== Danio rerio gdi1 (Rab GDP dissociation inhibitor) ==

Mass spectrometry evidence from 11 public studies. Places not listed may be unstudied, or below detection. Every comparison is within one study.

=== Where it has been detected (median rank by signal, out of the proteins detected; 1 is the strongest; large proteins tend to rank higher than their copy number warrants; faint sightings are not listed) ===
telencephalon  rank 56 of 700 (1 study)
PAC2 cells  rank 190 of 6400 (1 study)
tectum and habenula  rank 71 of 720 (1 study)
medulla oblongata  rank 110 of 580 (1 study)
eye  rank 440 of 2700 (1 study)
sperm  rank 1100 of 4700 (1 study)
gastrointestinal tract  rank 730 of 1700 (1 study)
embryo  rank 590 of 1000 (2 studies, 230 to 950)
larval trunk  rank 1600 of 5700 (1 study)
atrium  rank 1700 of 5300 (1 study)
larva  rank 930 of 1300 (1 study)
ventricle  rank 2900 of 5000 (1 study)

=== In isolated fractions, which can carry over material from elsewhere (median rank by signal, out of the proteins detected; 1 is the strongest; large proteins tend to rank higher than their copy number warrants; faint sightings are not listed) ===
lens, cortex  rank 87 of 1600 (1 study)
lens, nucleus  rank 91 of 1500 (1 study)
retina photoreceptors, outer segments  rank 130 of 1000 (1 study)